## Phosphate-binding protein (BT_1324), Bacteroides thetaiotaomicron

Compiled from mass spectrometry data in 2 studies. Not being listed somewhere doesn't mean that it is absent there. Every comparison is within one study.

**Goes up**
* outer membrane vesicles from cultures of Bacteroides thetaiotaomicron VPI-5482 | glucose-6-phosphate dehydrogenase (BT1221) deletion vs wild type | 34× (n=5)
* whole cells of Bacteroides thetaiotaomicron VPI-5482 | BT1221 (G6PDH) deletion vs wild type | 16× (n=6)
* whole cells of Bacteroides thetaiotaomicron VPI-5482 | rokA (glucokinase) deletion vs wild type | 10× (n=5)
* whole cells of Bacteroides thetaiotaomicron VPI-5482 | rokA deletion in ppGpp0 background vs ppGpp0 alone | 1.8× (n=6)

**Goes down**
* whole cells of Bacteroides thetaiotaomicron VPI-5482 | ppGpp0 in rokA deletion vs rokA deletion alone | 2.7× (n=5)